Title: Mus musculus Immunoglobulin-like and fibronectin type III domain-containing protein 1 (Igfn1) [Q3KNY0]

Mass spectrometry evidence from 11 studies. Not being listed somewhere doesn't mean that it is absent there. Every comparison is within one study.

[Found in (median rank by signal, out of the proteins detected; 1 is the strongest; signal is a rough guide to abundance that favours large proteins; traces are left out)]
quadriceps muscle [no. 1500 of 4200 (2 studies, 950 to 2000)]
muscle [no. 1800 of 3500 (1 study)]
skeletal muscle [no. 2400 of 3700 (5 studies, 1400 to 2900)]
muscle stem cells [no. 3400 of 6900 (1 study)]
cortical GFP-negative cells [no. 2800 of 4700 (1 study)]
brain [no. 5700 of 9400 (1 study)]